**Anapc2 Anaphase-promoting complex subunit 2 in Mus musculus**

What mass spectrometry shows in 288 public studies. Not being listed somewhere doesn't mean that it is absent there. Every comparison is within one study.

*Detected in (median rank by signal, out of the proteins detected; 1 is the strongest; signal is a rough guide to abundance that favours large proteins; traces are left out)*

embryo head | rank 1400 of 7400 (1 study)
cortical astrocytes | rank 1400 of 6500 (1 study)
lung adenocarcinoma cells | rank 1300 of 5500 (1 study)
ileum | rank 1400 of 6100 (1 study)
spinal cord macrophages | rank 1900 of 8400 (1 study)
proximal colon | rank 1600 of 5900 (1 study)
distal colon | rank 1600 of 6000 (1 study)
neural stem cells | rank 1600 of 6000 (2 studies, 1100 to 2100)
N9 microglia | rank 1700 of 6300 (1 study)
embryonic cerebral cortex | rank 1700 of 6200 (2 studies, 1600 to 1800)
neocortex | rank 1500 of 5100 (1 study)
somites | rank 1900 of 7500 (1 study)
brain endothelial cells | rank 1600 of 5500 (3 studies, 1500 to 3800)
C2C12 cells | rank 1700 of 6100 (2 studies, 1100 to 2400)
testis | rank 2000 of 7800 (4 studies, 1300 to 3800)
anterior presomitic mesoderm | rank 2100 of 7500 (1 study)
NSC-34 cells | rank 1900 of 6300 (1 study)
glomeruli | rank 2400 of 9700 (1 study)
podocytes | rank 2200 of 7400 (1 study)
forebrain excitatory neurons | rank 1700 of 4700 (1 study)
tail tendon | rank 1200 of 2300 (1 study)
dorsal root ganglion | rank 2400 of 8800 (2 studies, 2000 to 2800)
MH22a cells | rank 2000 of 6300 (1 study)
posterior presomitic mesoderm | rank 2200 of 7400 (1 study)
activated CD4+ T cells | rank 1800 of 4600 (2 studies, 1600 to 2000)
neural progenitor cells | rank 1800 of 4600 (2 studies, 1200 to 2400)
neuroblastoma tumor | rank 2500 of 8200 (2 studies, 1700 to 3300)
cortical neurons (Mus musculus with West Nile virus) | rank 1900 of 4800 (1 study)
retinal progenitor cells | rank 2000 of 4700 (1 study)
head | rank 2200 of 5800 (1 study)
primary neurons | rank 2800 of 9200 (1 study)
muscle stem cells | rank 2400 of 6900 (1 study)
Ba/F3 cells | rank 2200 of 5300 (2 studies, 1700 to 2700)
embryonic fibroblasts | rank 2500 of 6600 (16 studies, middle half 1900 to 2900)
spermatogonia | rank 2300 of 5900 (2 studies, 2200 to 2500)
Hepa 1-6 cells | rank 2700 of 7800 (1 study)
kidney | rank 2600 of 7400 (7 studies, 280 to 5200)
MEF cells | rank 2200 of 5100 (1 study)
lymph node T cells | rank 2600 of 7000 (1 study)
cardiac outflow tract | rank 2500 of 6200 (1 study)
cytotoxic T cells | rank 2500 of 6600 (5 studies, 2100 to 2800)
Th17 cells | rank 2400 of 6000 (1 study)
gastruloids | rank 2200 of 5000 (1 study)
paw skin | rank 2700 of 6900 (2 studies, 2200 to 3100)
bone marrow inflammatory monocytes | rank 2700 of 6700 (1 study)
activated splenocytes | rank 2300 of 5000 (1 study)
hippocampal neurons | rank 2900 of 7300 (2 studies)
calvarial osteoblasts | rank 2300 of 4800 (1 study)
spinal cord neural stem cells | rank 2500 of 5400 (1 study)
IMG microglial cells | rank 3000 of 7700 (2 studies, 2400 to 3700)
thoracic aorta | rank 3000 of 7900 (1 study)
ovary | rank 2900 of 6900 (2 studies, 2800 to 2900)
colon epithelial cells | rank 2700 of 6200 (2 studies, 2400 to 3000)
bEnd.3 cells | rank 2500 of 5300 (2 studies, 1800 to 3200)
spleen | rank 3100 of 7800 (8 studies, middle half 2800 to 3900)
B cells | rank 2900 of 6800 (2 studies, 2200 to 3500)
ML-1 cells | rank 2900 of 7000 (1 study)
microglia | rank 3000 of 7400 (3 studies, 1600 to 6400)
activated B cells | rank 3100 of 7800 (2 studies, 3000 to 3200)
subcutaneous white adipose tissue | rank 2800 of 6100 (3 studies, 420 to 4200)
spermatocytes | rank 3000 of 7000 (1 study)
hepatoma cells | rank 3300 of 8600 (1 study)
cortical neurons | rank 2700 of 5500 (7 studies, 1800 to 3600)
small intestine | rank 3000 of 6900 (1 study)
bone marrow | rank 3200 of 7600 (2 studies, 2700 to 3700)
naive CD8+ T cells | rank 2500 of 4700 (2 studies, 2100 to 2900)
pancreatic epithelial cells | rank 2700 of 5400 (1 study)
pericytes | rank 2600 of 5000 (1 study)
epididymal white adipose tissue | rank 2900 of 6200 (3 studies, 2500 to 4200)
mesangial cells | rank 2200 of 3500 (1 study)
immortalized macrophages | rank 2600 of 4900 (1 study)
fibroblasts | rank 3000 of 6400 (2 studies, 2900 to 3000)
aorta | rank 2600 of 4800 (1 study)
liver endothelial cells | rank 2400 of 4100 (1 study)
thymus | rank 3400 of 7900 (2 studies, 3300 to 3400)
embryo | rank 2900 of 5700 (1 study)
CLU177 cells | rank 2400 of 4100 (1 study)
stomach | rank 3300 of 7700 (2 studies, 2700 to 4000)
MIN6 cells | rank 3500 of 8300 (1 study)
Th2 cells | rank 3200 of 7200 (2 studies, 3200 to 3300)
hippocampus | rank 3100 of 6700 (9 studies, middle half 2700 to 4000)
blood progenitor cells | rank 3500 of 8300 (1 study)
quadriceps muscle | rank 2400 of 4000 (1 study)
cortical GFP-negative cells | rank 2600 of 4700 (1 study)
embryonic stem cells | rank 3000 of 5900 (14 studies, middle half 2500 to 3100)
bone marrow pro/pre-B cells | rank 2500 of 4200 (1 study)
lens | rank 2200 of 3200 (1 study)
NIH-3T3 cells | rank 2700 of 4900 (5 studies, 2600 to 2900)
pancreatic cancer organoids | rank 2800 of 5100 (1 study)
heart | rank 2700 of 4800 (5 studies, 500 to 3200)
spleen B cells | rank 3000 of 5900 (2 studies, 2600 to 3400)
CD4+ T cells | rank 3200 of 6700 (4 studies, 2700 to 4600)
fetal liver HSPCs | rank 2500 of 3800 (1 study)
primary myoblasts | rank 2900 of 5000 (2 studies, 2700 to 3000)
B16-F10 cells | rank 3500 of 7400 (1 study)
back skin | rank 2400 of 3600 (1 study)
AML cells | rank 3000 of 5600 (1 study)
CD8+ T cells | rank 3300 of 6800 (10 studies, middle half 2800 to 3700)
forepaw | rank 2400 of 3500 (1 study)
inhibitory forebrain neurons | rank 2500 of 3800 (1 study)
striatum | rank 3600 of 7800 (3 studies, 3300 to 5100)
hypothalamus | rank 3400 of 6700 (4 studies, 2600 to 3700)
GT1-7 cells | rank 2700 of 4200 (1 study)
LLC cells | rank 3100 of 5500 (1 study)
heart left ventricle | rank 3000 of 5000 (1 study)
kidney glomerulus | rank 3900 of 8800 (1 study)
lung tumor | rank 3000 of 5000 (2 studies, 2300 to 3600)
hematopoietic progenitor cells | rank 3400 of 6600 (1 study)
glomerular endothelial cells | rank 2700 of 4000 (1 study)
visceral adipose tissue | rank 4000 of 8700 (1 study)
Neuro-2a cells | rank 3600 of 7200 (2 studies, 2800 to 4400)
immortalized bone marrow-derived macrophages | rank 3100 of 5100 (3 studies, 2900 to 3900)
subcutaneous adipose tissue | rank 4000 of 8700 (1 study)
skin fibroblasts | rank 3100 of 5400 (1 study)
γδT17 cells | rank 3400 of 6100 (1 study)
BV-2 cells | rank 3400 of 6200 (3 studies, 2700 to 4200)
pelvis | rank 3400 of 6100 (1 study)
cortical cultures | rank 2800 of 4200 (1 study)
lung | rank 3600 of 6800 (10 studies, middle half 3000 to 3800)
full-grown oocytes | rank 2900 of 4200 (1 study)
T cells | rank 3600 of 6800 (2 studies, 3400 to 3800)
MutuDC cells | rank 3500 of 6400 (1 study)
lung fibroblasts | rank 3700 of 7100 (1 study)
spinal cord stem cell cultures | rank 3100 of 4900 (1 study)
iKras PDAC cells | rank 3200 of 5100 (1 study)
forearm bone | rank 3600 of 6400 (1 study)
cortex | rank 3700 of 6700 (1 study)
mIMCD-3 cells | rank 3300 of 5100 (2 studies)
blood myeloid cells | rank 3600 of 6000 (1 study)
brain | rank 3700 of 6300 (14 studies, middle half 3400 to 4200)
tenocytes | rank 3600 of 6200 (1 study)
small cell lung cancer cells | rank 3500 of 5700 (1 study)
round spermatids | rank 3900 of 7000 (1 study)
bone marrow-derived macrophages | rank 4000 of 7100 (4 studies, 2900 to 4200)
retina | rank 3900 of 6700 (4 studies, 2700 to 4800)
BMA3.1A7 cells | rank 3500 of 5500 (1 study)
Hoxb8 progenitor cells | rank 3300 of 4800 (1 study)
pancreatic cancer cells | rank 4000 of 7100 (1 study)
colon epithelium (Mus musculus with Citrobacter rodentium) | rank 3800 of 6300 (1 study)
colon | rank 4600 of 8800 (3 studies, 4100 to 4900)
large intestine | rank 4200 of 7300 (1 study)
mammary xenograft tumor (Homo sapiens with Mus musculus) | rank 4400 of 8100 (1 study)
gonadal white adipocytes | rank 4300 of 7600 (1 study)
liver | rank 4200 of 7300 (16 studies, middle half 3100 to 5000)
brown adipose tissue | rank 4100 of 7000 (2 studies, 3700 to 4500)
mini-oocytes | rank 3900 of 6000 (1 study)
intestine | rank 4400 of 7800 (2 studies, 4300 to 4500)
thalamus | rank 4700 of 8800 (1 study)
liver sinusoidal endothelial cells | rank 4000 of 6500 (1 study)
sciatic nerve | rank 4200 of 7100 (2 studies, 3900 to 4600)
nucleus accumbens | rank 3700 of 5400 (1 study)
cerebral cortex | rank 4200 of 6900 (4 studies, 3500 to 4600)
femur | rank 4100 of 6200 (1 study)
jejunum | rank 4600 of 7600 (2 studies, 3800 to 5300)
diaphragm | rank 4100 of 6100 (1 study)
peritoneal macrophages | rank 4300 of 6800 (1 study)
pancreatic islets | rank 4000 of 5900 (3 studies, 1800 to 4200)
RAW264.7 cells | rank 4100 of 6200 (1 study)
pluripotent stem cells | rank 4400 of 7000 (1 study)
adipose tissue | rank 4300 of 6500 (1 study)
astrocytes | rank 4400 of 6800 (2 studies, 4000 to 4800)
gonadal adipose tissue | rank 4300 of 6400 (1 study)
glomerulus | rank 4300 of 6100 (3 studies, 2400 to 4300)
cultured microglia | rank 4700 of 7000 (1 study)
forebrain | rank 4900 of 7600 (1 study)

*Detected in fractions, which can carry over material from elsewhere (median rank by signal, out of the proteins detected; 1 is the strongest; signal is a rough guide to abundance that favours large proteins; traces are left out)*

C2C12 cells, nucleus | rank 360 of 5800 (1 study)
neocortex, 80S ribosomes | rank 560 of 2200 (1 study)
C2C12 cells, cytoplasm | rank 1200 of 6900 (1 study)
small intestinal epithelial cells, cytosol | rank 1500 of 4900 (1 study)
bone marrow, cytoplasm | rank 2000 of 8000 (1 study)

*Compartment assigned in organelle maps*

cytoplasm | liver

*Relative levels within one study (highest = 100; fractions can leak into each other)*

microglia 100, BV-2 cells 47, cultured microglia 24
bone marrow 100, spleen 89, lung 80, brain 74, down to kidney 45
dorsal root ganglion 100, paw skin 78, dorsal spinal cord 44, sciatic nerve 17
fractions of 4T1 cells: small extracellular vesicles 100, blebbisomes 52, 2800 g pellet 48, large extracellular vesicles 46, down to motile vesicles 19

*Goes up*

LPS and IL-4 (24 h) vs naive, in CD19+ B cells sorted from lymph nodes of adult C57BL/6 mice: 1.7-fold (n=3)
anti-IgM + anti-CD40 (40 h) vs naive, in B cells purified from lymph nodes of adult C57BL/6 mice: 1.5-fold (n=3)
120 h vs 0 h, in mouse embryonic stem cell-derived gastruloids: 1.7-fold (n=3)
LPS (6 h) vs untreated, in MARCKS knockout cells, in immortalized mouse macrophages with CRISPR MARCKS knockout: 1.7-fold (n=3)
CCl4 vs olive oil control, in liver of male C57BL/6 mice: 1.5-fold (n=3)
hepatocyte-specific Atg7 knockout vs control, in cytoplasmic fraction of livers from 3-month-old C57BL/6 mice: 2.4-fold
hepatocyte Atg7 knockout with p62 S351A vs control, in cytoplasmic fraction of livers from 3-month-old C57BL/6 mice: 1.9-fold

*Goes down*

midostaurin (100 nM, 24 h) vs untreated, in subcellular fractions of mouse Ba/F3 cells expressing FLT3-ITD in the juxtamembrane domain: 2.2-fold (n=3)
4 weeks vs 1 week of age, in brain of C57BL/6J mice: 1.7-fold (n=9)
DSS colitis day 80 vs healthy, in decellularized extracellular matrix of colon from mice: 1.5-fold (n=5)
2iL to serum/LIF for 3 days vs 2iL, in mouse E14Tg2a embryonic stem cells: 1.5-fold (n=3)
Mycobacterium tuberculosis infection (MOI 5, 24 h) vs uninfected, in J774.2 mouse macrophage cells: 1.6-fold (n=3)
4 weeks vs 1 week of age, in kidney of C57BL/6J mice: 2.2-fold (n=10)
Slc33a1 knockout with empty vector vs Slc33a1 cDNA add-back, in Slc33a1 knockout KPK mouse lung cancer cells: 1.4-fold (n=3)
NPLC0393 vs no NPLC0393, both with CCl4, in liver of male C57BL/6 mice: 1.4-fold (n=3)
4F mini-oocytes (day 21) vs in vivo fully grown oocytes, in oocyte-like cells (mini-oocytes) induced in culture from mouse embryonic stem cells vs fully grown oocytes collected from ovaries of mice: 1.6-fold (n=3)
8F mini-oocytes (day 21) vs in vivo fully grown oocytes, in oocyte-like cells (mini-oocytes) induced in culture from mouse embryonic stem cells vs fully grown oocytes collected from ovaries of mice: 1.7-fold (n=3)

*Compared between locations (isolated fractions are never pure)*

MoVes vs small EVs, in extracellular vesicles from mouse 4T1 breast cancer cells: 3.4-fold lower (n=3)
isolated brain endothelial cells vs full brain tissue, in Mus musculus: 1.7-fold higher (n=4)
GFP-positive interneurons vs GFP-negative cells, both sham, in Mus musculus: 1.8-fold higher (n=6)
dorsal spinal cord vs dorsal root ganglia, in Mus musculus: 2.3-fold lower (n=6)
kidney vs brain, in Mus musculus: 1.5-fold lower (n=2)
kidney vs liver, ZT4, in Mus musculus nuclear extract: 1.5-fold higher (n=3)
liver vs brain, in Mus musculus: 1.4-fold lower (n=2)
lung vs liver, ZT7, in Mus musculus nuclear extract: 1.5-fold higher (n=3)
lung vs liver, ZT10, in Mus musculus nuclear extract: 1.8-fold higher (n=3)
nucleus vs cytosol, in mouse neural stem cells: 1.7-fold lower (n=4)
pDC vs cDC1, in Mus musculus: 2.5-fold higher (n=4)

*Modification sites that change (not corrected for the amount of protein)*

S329 phosphorylation (Q8BZQ7): chronic insulin vs untreated, both insulin-stimulated, in mouse 3T3-L1 adipocytes differentiated in culture: 2.3-fold lower (n=4)
S514 phosphorylation (Q8BZQ7): Fgfr2 lacking exon 18 overexpression vs GFP, in mouse NMuMG mammary epithelial cells stably expressing the indicated construct: quantified only in GFP control (n=4)